ndufaf5, Arginine-hydroxylase NDUFAF5, mitochondrial in Danio rerio

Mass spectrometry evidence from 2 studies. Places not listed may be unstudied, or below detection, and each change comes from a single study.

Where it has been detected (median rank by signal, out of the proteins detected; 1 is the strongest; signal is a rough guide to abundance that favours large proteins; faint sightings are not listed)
ventricle [no. 2200 of 5000 (1 study)]
atrium [no. 2800 of 5300 (1 study)]
larval trunk [no. 4600 of 6800 (1 study)]